**HNRNPUL2-BSCL2 – Heterogeneous nuclear ribonucleoprotein U-like protein 2, Homo sapiens**

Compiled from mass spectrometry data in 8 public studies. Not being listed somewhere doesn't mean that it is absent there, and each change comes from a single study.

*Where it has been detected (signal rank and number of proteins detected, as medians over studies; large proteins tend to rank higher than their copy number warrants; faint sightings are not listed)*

endothelial cells [#230 of 1000 (1 study)]
Kasumi-1 cells [#510 of 4200 (1 study)]
mitral valve [#760 of 3000 (1 study)]
retina [#720 of 2100 (1 study)]
Caki-1 cells [#840 of 2200 (1 study)]

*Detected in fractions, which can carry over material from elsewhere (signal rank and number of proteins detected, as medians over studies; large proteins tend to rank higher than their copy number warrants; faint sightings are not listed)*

kidney tubulointerstitium, extracellular matrix-enriched fraction [#440 of 1500 (1 study)]

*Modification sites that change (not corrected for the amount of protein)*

K26 acetylation (H3BQZ7): KANSL2 knockout vs wild type, in human JJN3 multiple myeloma cells: 1.6-fold higher (n=4)
S161 phosphorylation (H3BQZ7): SCF (30 min) vs untreated, in human skin-derived mast cells cultured from skin: 1.8-fold lower (n=3)
S161 phosphorylation (H3BQZ7): SCF (30 min) vs untreated, in human skin-derived mast cells cultured from foreskin tissue: 1.8-fold lower (n=3)